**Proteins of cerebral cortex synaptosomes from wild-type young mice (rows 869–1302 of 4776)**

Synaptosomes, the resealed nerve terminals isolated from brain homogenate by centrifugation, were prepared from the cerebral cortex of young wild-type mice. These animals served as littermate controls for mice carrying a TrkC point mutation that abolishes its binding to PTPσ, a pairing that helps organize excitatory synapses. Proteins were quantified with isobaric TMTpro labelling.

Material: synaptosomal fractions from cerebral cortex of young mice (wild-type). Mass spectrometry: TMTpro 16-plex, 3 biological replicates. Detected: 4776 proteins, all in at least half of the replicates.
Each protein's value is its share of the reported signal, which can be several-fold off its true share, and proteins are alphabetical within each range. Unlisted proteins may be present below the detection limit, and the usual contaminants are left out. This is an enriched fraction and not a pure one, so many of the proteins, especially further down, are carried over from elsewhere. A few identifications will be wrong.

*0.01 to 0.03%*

| gene | annotated in |
| --- | --- |
| Abcb8 | mitochondrion |
| Abcd3 | peroxisome |
| Abhd6 | late endosome membrane and lysosome |
| Ablim1 | cytoplasm and cytoskeleton |
| Ablim2/Ablim1/Dmtn/… | cytoplasm |
| Acaa1a | peroxisome |
| Acadl | mitochondrion |
| Acadm | mitochondrion |
| Acadsb | mitochondrion |
| Acot11 | mitochondrion and cytoplasm |
| Acsf3 | mitochondrion |
| Acsl3 | mitochondrion and peroxisome |
| Actr1b | cytoplasm and cytoskeleton |
| Adam23 | cell membrane and secreted |
| Adcy1 | membrane and cell membrane |
| Adcy5 | cell membrane and cell projection |
| Adh5 | cytoplasm |
| Agap3 | cytoplasm |
| Agpat3 | endoplasmic reticulum and nucleus |
| Agpat4 | endoplasmic reticulum |
| Ajm1 | apical cell membrane and cell projection |
| Ak4 | mitochondrion |
| Akap12 | cytoplasm and cytoskeleton |
| Akr1b1 | cytoplasm |
| Aldh4a1 | mitochondrion |
| Anxa7 |  |
| Ap1m1 | Golgi and cytoplasmic vesicle |
| Apc | cell junction and adherens junction |
| Appl1 | early endosome membrane and nucleus |
| Aqp4 | cell membrane and basolateral cell membrane |
| Arcn1 | cytoplasm and Golgi |
| Arf5 | Golgi and cytoplasm |
| Arfgef2/Arfgef1 | cytoplasm and membrane |
| Arfgef3 | cytoplasmic vesicle and secretory vesicle |
| Arhgap26 | cell junction and focal adhesion |
| Arhgap32 | postsynaptic density and cell projection |
| Arhgap35 | cytoplasm and cytoskeleton |
| Arhgap44 | cell projection and dendritic spine |
| Arhgap5 | cytoplasm and cell membrane |
| Armc1 | cytoplasm and mitochondrion |
| Asap1 | cytoplasm and membrane |
| Asap2 | cytoplasm and Golgi |
| Ass1 | cytoplasm and cytosol |
| Atad1 | mitochondrion and peroxisome |
| Atl2 | endoplasmic reticulum |
| Atp13a1 | endoplasmic reticulum |
| Atp1b3 | apical cell membrane and basolateral cell membrane |
| Bcl2l13 | mitochondrion |
| Bcs1l | mitochondrion |
| Blmh | cytoplasm and cytoplasmic granule |
| Bphl | mitochondrion |
| Bpnt1 |  |
| Brinp1 | cytoplasm |
| Cab39 | cytoplasm |
| Cacna2d2 | membrane |
| Cacnb1/Cacnb4/Cacnb3/… | cell membrane and sarcolemma |
| Cacng8 | cell membrane and postsynaptic density membrane |
| Cadm1 | cell membrane and synaptic cell membrane |
| Cadps2/Cadps | cytoplasmic vesicle membrane and synapse |
| Calb1 |  |
| Calb2/Calb1 | synapse and cell projection |
| Camk1d | cytoplasm and nucleus |
| Camk4 | cytoplasm and nucleus |
| Camsap1 | cytoplasm and cytoskeleton |
| Capn2 | cytoplasm and cell membrane |
| Cars1 | cytoplasm |
| Cat | peroxisome |
| Cbr1/Cbr3 | cytoplasm |
| Cdh10 | cell membrane |
| Cdk5 | nucleus and cytoplasm |
| Cep170b | cytoplasm and cytoskeleton |
| Chchd3 | mitochondrion and cytoplasm |
| Chid1 | secreted and lysosome |
| Cldn11 | cell junction and tight junction |
| Clint1 | cytoplasm and perinuclear region |
| Clstn1 | postsynaptic cell membrane and endoplasmic reticulum |
| Clu | secreted and nucleus |
| Cnrip1 |  |
| Cntn2 | cell membrane |
| Copa | cytoplasm and Golgi |
| Copb1 | cytoplasm and Golgi |
| Copb2 | cytoplasm and cytosol |
| Cops4 | cytoplasm and nucleus |
| Coro1b | cytoplasm and cytoskeleton |
| Coro2b | cytoplasm and cytoskeleton |
| Crat | endoplasmic reticulum and peroxisome |
| Csnk2a1 | nucleus |
| Ctbp2/Ctbp1 | nucleus and synapse |
| Cttnbp2 | cytoplasm and cell cortex |
| Cul1 |  |
| Cul2 | nucleus |
| Cul5 | nucleus |
| Cyb5r1 | membrane |
| Cyrib | membrane and mitochondrion |
| Daam1 | cytoplasm and cytoskeleton |
| Dab2ip | cytoplasm and cell membrane |
| Dclk2 | cytoplasm and cytoskeleton |
| Dgkb | postsynaptic cell membrane and cell membrane |
| Dgkh | cytoplasm and cell membrane |
| Dhrs1 | endoplasmic reticulum |
| Diaph1 | cell membrane and cell projection |
| Dip2b | cell projection and dendrite |
| Dlgap4 | membrane |
| Dnaja3 | mitochondrion and cytoplasm |
| Dnajb11 | endoplasmic reticulum |
| Dnm2/Dnm3 | cytoplasm and cytoskeleton |
| Dnpep | cytoplasm |
| Dock3 | cytoplasm |
| Dock4 | cell membrane and cytoplasm |
| Dock9 | endomembrane system |
| Dpp3 | cytoplasm and cytosol |
| Drg2 | nucleus and cytoplasm |
| Dync1i1 | cytoplasm and chromosome |
| Dync1i2 | cytoplasm and cytoskeleton |
| Eci1 | mitochondrion |
| Eif2s3x | cytoplasm and cytosol |
| Eif4g1 | cytoplasm and nucleus |
| Eif4g3/Eif4g1 |  |
| Eif5a | cytoplasm and nucleus |
| Elfn2 | membrane |
| Emc1 | endoplasmic reticulum |
| Ephx1 | microsome membrane and endoplasmic reticulum |
| Epn1 | cytoplasm and cell membrane |
| Epn2 | cytoplasm |
| Erc1 | cytoplasm and cytoskeleton |
| Erp29 | endoplasmic reticulum and melanosome |
| Etf1 | cytoplasm |
| Exoc1 | midbody and midbody ring |
| Exoc2 | midbody and midbody ring |
| Exoc4 | midbody and midbody ring |
| Exoc7 | cytoplasm and cytosol |
| Exoc8 | cytoplasm and perinuclear region |
| Faah | endoplasmic reticulum and Golgi |
| Fabp5 | cytoplasm and nucleus |
| Fabp7 | cytoplasm |
| Farsb | cytoplasm |
| Fbxl16 |  |
| Fdps | cytoplasm |
| Fis1 | mitochondrion and peroxisome |
| Fkbp4 | cytoplasm and cytosol |
| Fmn2 | cytoplasm and cytoskeleton |
| Fmnl1 | cytoplasm and cell membrane |
| Gaa | lysosome |
| Gabra3/Gabra1/Gabra2/… | postsynaptic cell membrane and cell membrane |
| Gabrb2 | postsynaptic cell membrane and cell membrane |
| Gad2 | cytoplasm and cytosol |
| Gak/Dnajc6 | cytoplasm and perinuclear region |
| Gars1 | cytoplasm and mitochondrion |
| Gcn1 | cytoplasm |
| Gde1 | cell membrane and cytoplasmic vesicle membrane |
| Gfap | cytoplasm |
| Ggt7 | membrane |
| Gja1 | cell membrane and cell junction |
| Glrx3 | cytoplasm and cytosol |
| Gmps | cytoplasm and cytosol |
| Gnai2 | cytoplasm and cytoskeleton |
| Gnal | cell membrane |
| Gpc1 | cell membrane and endosome |
| Gripap1 | early endosome membrane and recycling endosome membrane |
| Grk2/Grk3 | cytoplasm and cell membrane |
| Grm2 | cell membrane and synapse |
| Grm7 | cell membrane |
| Gsk3a/Gsk3b |  |
| Gsk3b | cytoplasm and nucleus |
| Gstp1 | cytoplasm and mitochondrion |
| H1-4/H1-3 | nucleus and chromosome |
| Hagh | mitochondrion and cytoplasm |
| Hcn1 | cell membrane |
| Hexb | lysosome and cytoplasmic vesicle |
| Hip1 | cytoplasm and nucleus |
| Hk2/Hk1 | mitochondrion and cytoplasm |
| Hmgcl | mitochondrion and peroxisome |
| Hnrnpd/Hnrnpdl | nucleus and cytoplasm |
| Hnrnpm | nucleus |
| Hprt1 | cytoplasm |
| Hras | cell membrane and Golgi |
| Hsd17b10 | mitochondrion |
| Hsd17b12 | endoplasmic reticulum |
| Hsdl1 | mitochondrion |
| Hsdl2 | peroxisome and mitochondrion |
| Htt | cytoplasm and nucleus |
| Huwe1 | cytoplasm and nucleus |
| Hycc2 | cytoplasm and cytosol |
| Iars1 | cytoplasm and cytosol |
| Ide | cytoplasm and cytosol |
| Igsf21 | postsynaptic cell membrane |
| Igsf8 | cell membrane |
| Ildr2 | endoplasmic reticulum and cell junction |
| Impa1 | cytoplasm |
| Inpp5a | cell membrane and cell projection |
| Ipo5 | cytoplasm and nucleus |
| Itgav | cell membrane and cell junction |
| Itpka | cytoplasm and cytoskeleton |
| Jup/Ctnnb1 | cell junction and adherens junction |
| Kars1 | cytoplasm and cytosol |
| Kcna1 | cell membrane and cell projection |
| Kcnma1 | cell membrane |
| Kctd12 | presynaptic cell membrane and postsynaptic cell membrane |
| Kiaa0513 |  |
| Klc2 | cytoplasm and cytoskeleton |
| Kpna1/Kpna6 | cytoplasm and nucleus |
| L2hgdh | mitochondrion |
| Lancl1 | cytoplasm and cell membrane |
| Lcp1/Pls3 | cytoplasm and cytoskeleton |
| Lingo1 | cell membrane |
| Lman1 | endoplasmic reticulum and Golgi |
| Lnpk | endoplasmic reticulum |
| Magi2 | cytoplasm and late endosome |
| Map1s | nucleus and cytoplasm |
| Map2k4 | cytoplasm and nucleus |
| Mapk8/Mapk9 | cytoplasm and nucleus |
| Mapre1 | cytoplasm and cytoskeleton |
| Mark2 | cell membrane and lateral cell membrane |
| Mark3/Mark1/Mark2/… | cell membrane and cell projection |
| Mccc1 | mitochondrion |
| Me1 | cytoplasm |
| Mecr | mitochondrion |
| Mff | mitochondrion and peroxisome |
| Micos13 | mitochondrion |
| Micu1 | mitochondrion |
| Mlc1 | membrane and cell membrane |
| Mlec | endoplasmic reticulum |
| Mmut | mitochondrion and cytoplasm |
| Mpp3 | apical cell membrane and cell membrane |
| Mprip | cytoplasm and cytoskeleton |
| Mras | cell membrane |
| Msn | cell membrane and cytoplasm |
| Mtatp8 | mitochondrion |
| Mtch1 | mitochondrion |
| Mtmr1 | cell membrane and cytoplasm |
| Mtor | lysosome and endoplasmic reticulum |
| Mycbp2 | nucleus and cell projection |
| Nap1l1 | nucleus and cytoplasm |
| Nav1 | cytoplasm and cytoskeleton |
| Naxd | mitochondrion |
| Naxe | mitochondrion and secreted |
| Ncan | secreted |
| Ndufb11 | mitochondrion |
| Ndufv2 | mitochondrion |
| Necap1 | cytoplasmic vesicle and clathrin-coated vesicle membrane |
| Nedd4/Nedd4l | cytoplasm and nucleus |
| Nefh | cytoplasm and cytoskeleton |
| Neo1 | cell membrane |
| Nfs1 | mitochondrion |
| Nherf1 | cytoplasm and apical cell membrane |
| Nipsnap3b | cytoplasm and cytosol |
| Nlgn2 | cell membrane and postsynaptic cell membrane |
| Nlgn3 | cell membrane and synapse |
| Nlgn4l | cell membrane and postsynaptic cell membrane |
| Nos1 | cell membrane and sarcolemma |
| Nptx1 | secreted and cytoplasmic vesicle |
| Nptxr | membrane |
| Nudc | cytoplasm and cytoskeleton |
| Numbl | cytoplasm |
| Oga | cytoplasm and nucleus |
| Osbp | cytoplasm and cytosol |
| Paics |  |
| Pak2/Pak3 | cytoplasm and nucleus |
| Pcbp2 | nucleus and cytoplasm |
| Pcmt1 | cytoplasm and cytosol |
| Pcyox1 | lysosome |
| Pdk3 | mitochondrion |
| Pebp1 | cytoplasm |
| Pex5l | cytoplasm and membrane |
| Pgd | cytoplasm |
| Pgrmc1 | microsome membrane and endoplasmic reticulum |
| Phactr1 | cytoplasm and synapse |
| Phyhipl |  |
| Pip4k2a/Pip4k2b | cell membrane and nucleus |
| Pitpnm1 | cytoplasm and Golgi |
| Pitpnm2 | endomembrane system and cytoplasm |
| Pkp4 | cell junction and desmosome |
| Pld3 | endoplasmic reticulum and lysosome |
| Plpbp |  |
| Pls3 | cytoplasm |
| Plxna2/Plxna4 | cell membrane |
| Plxna3/Plxna1/Plxna2/… | cell membrane |
| Plxnb1 | cell membrane |
| Plxnb2 | cell membrane |
| Plxnc1/Plxnd1 | membrane |
| Pmpca | mitochondrion |
| Pmpcb/Uqcrc1 | mitochondrion |
| Pnpt1 | cytoplasm and mitochondrion |
| Ppm1a | nucleus and cytoplasm |
| Ppm1e | nucleus and cytoplasm |
| Ppme1 |  |
| Ppp2r2d/Ppp2r2b/Ppp2r2a | cytoplasm |
| Ppp2r5c | nucleus and chromosome |
| Ppp3cc/Ppp3ca/Ppp3cb | mitochondrion |
| Ppt1 | lysosome and secreted |
| Prkar1a | cell membrane |
| Prkar1b | cell membrane |
| Prkcsh | endoplasmic reticulum |
| Prodh | mitochondrion |
| Prps2 |  |
| Prrc2c | cytoplasm and stress granule |
| Psma2 | cytoplasm and nucleus |
| Psma7 | cytoplasm and nucleus |
| Psmb1 | cytoplasm and nucleus |
| Psmb4 | cytoplasm and nucleus |
| Psmb7 | cytoplasm and nucleus |
| Psmc4 | cytoplasm and nucleus |
| Psmc5 | cytoplasm and nucleus |
| Psmc6 | cytoplasm and nucleus |
| Psmd11 |  |
| Psmd12 |  |
| Psmd13 |  |
| Psmd3 |  |
| Psmd6 |  |
| Ptges2 | Golgi and nucleus |
| Ptpa | cytoplasm and nucleus |
| Ptpn11 | cytoplasm |
| Purb | nucleus |
| Pygl/Pygm/Pygb | cytoplasm and cytosol |
| Qdpr |  |
| Rab12 | recycling endosome membrane and lysosome |
| Rab21 | endoplasmic reticulum and Golgi |
| Rab3b | cell membrane and Golgi |
| Rab3gap1 | cytoplasm and endoplasmic reticulum |
| Rab3gap2 | cytoplasm and endoplasmic reticulum |
| Rab6a | Golgi and cytoplasmic vesicle |
| Rabgap1 | cytoplasm and cytosol |
| Ran | nucleus and cytoplasm |
| Rap1gap2 | cytoplasm |
| Rap2a | midbody and cell projection |
| Rap2b | recycling endosome membrane |
| Rars1 | cytoplasm and cytosol |
| Rdh14 |  |
| Reep2 | membrane |
| Rgs6/Rgs7 | cytoplasm and cytosol |
| Rimbp2 | cell membrane and synapse |
| Rnh1 | cytoplasm and nucleus |
| Robo2/Robo1 | membrane |
| Rogdi | nucleus and presynapse |
| Rpl13a | cytoplasm |
| Rpl15 | cytoplasm |
| Rpl18a | cytoplasm |
| Rpl23 | cytoplasm |
| Rpl35a | cytoplasm |
| Rpl7a | cytoplasm |
| Rpl8 | cytoplasm |
| Rpl9 | cytoplasm |
| Rps7 | cytoplasm and cytoskeleton |
| Rps8 | cytoplasm and membrane |
| Rpsa | cell membrane and cytoplasm |
| Rras2 | cell membrane and Golgi |
| Rtcb | nucleus and cytoplasm |
| Sarm1 | cytoplasm and cell projection |
| Scfd1 | cytoplasm and endoplasmic reticulum |
| Scn2b | cell membrane and cell projection |
| Sec22b | endoplasmic reticulum and Golgi |
| Sec62 | endoplasmic reticulum |
| Sh3gl1 | cytoplasm and early endosome membrane |
| Sh3glb1/Sh3glb2 | cytoplasm and Golgi |
| Shmt2 | mitochondrion and cytoplasm |
| Slc12a2 | basolateral cell membrane |
| Slc1a4 | membrane and melanosome |
| Slc25a23 | mitochondrion |
| Slc25a25 | mitochondrion |
| Slc25a46 | mitochondrion |
| Slc27a4 | endoplasmic reticulum |
| Slc30a1 | cell membrane and basolateral cell membrane |
| Slc39a10 | cell membrane and apical cell membrane |
| Slc39a7 | endoplasmic reticulum and Golgi |
| Slc4a8/Slc4a10 | cell membrane and apical cell membrane |
| Slc6a17 | cytoplasmic vesicle and secretory vesicle |
| Smpd3 | Golgi and cell membrane |
| Snx2/Snx1 | early endosome membrane and cell projection |
| Snx6 | early endosome membrane and cytoplasmic vesicle |
| Sorbs1 | cell junction and adherens junction |
| Sorl1 | Golgi and endosome membrane |
| Specc1 | nucleus and membrane |
| Spg7 | mitochondrion |
| Sphkap | cytoplasm |
| Src | cell membrane and mitochondrion |
| Stip1 | cytoplasm and nucleus |
| Stoml2 | cell membrane and mitochondrion |
| Strap | cytoplasm and nucleus |
| Strn | cytoplasm and membrane |
| Stt3a | endoplasmic reticulum |
| Stx7 | early endosome membrane |
| Syn3 | cytoplasmic vesicle and secretory vesicle |
| Syncrip | nucleus and nucleoplasm |
| Syt12 | cytoplasmic vesicle and secretory vesicle |
| Tagln3 |  |
| Tanc2 | cell projection and dendritic spine |
| Taok1 | cytoplasm |
| Tdrkh | cytoplasm and mitochondrion |
| Tecpr1 | cytoplasmic vesicle and autophagosome membrane |
| Tecr | endoplasmic reticulum |
| Tenm2 | cell membrane and presynaptic cell membrane |
| Tenm4 | cell membrane and cell projection |
| Thnsl1 |  |
| Thop1 | cytoplasm |
| Timm50 | mitochondrion |
| Tjp2 | cell junction and adherens junction |
| Tln1 | cell projection and ruffle membrane |
| Tmed2 | cytoplasmic vesicle membrane and cytoplasmic vesicle |
| Tmem30a | membrane and cell membrane |
| Tmx2 | endoplasmic reticulum and mitochondrion |
| Tmx3 | endoplasmic reticulum |
| Tmx4 | nucleus and endoplasmic reticulum |
| Tnks1bp1 | nucleus and cytoplasm |
| Tom1l2 |  |
| Tomm22 | mitochondrion |
| Tpm3 | cytoplasm and cytoskeleton |
| Tpt1 | cytoplasm |
| Traf3 | cytoplasm and endosome |
| Trim2 | cytoplasm |
| Tsg101 | cytoplasm and early endosome membrane |
| Twf2/Twf1 | cytoplasm and cytoskeleton |
| Uba2 | cytoplasm and nucleus |
| Ube2n | nucleus and cytoplasm |
| Uso1 | cytoplasm and cytosol |
| Usp14 | cytoplasm and cell membrane |
| Usp7 | nucleus and cytoplasm |
| Vars1 |  |
| Vat1 | cytoplasm and mitochondrion |
| Vcam1 | cell membrane and secreted |
| Vps11 | late endosome membrane and lysosome |
| Vps13a | mitochondrion and endoplasmic reticulum |
| Vps29 | cytoplasm and membrane |
| Vps33a | cytoplasmic vesicle and late endosome membrane |
| Vps45 | Golgi and endosome membrane |
| Vps52 | Golgi and endosome membrane |
| Vwa8 | mitochondrion |
| Wdfy3 | nucleus and cytoplasm |
| Wdr37 | cytoplasm and nucleus |
| Wdr47 | cytoplasm and cytoskeleton |
| Wdr48 | nucleus and cytoplasm |
| Wnk2 | cytoplasm and cell membrane |
| Xpnpep1 | cytoplasm and cytosol |
| Ykt6 | cytoplasm and cytosol |
| Zzef1 |  |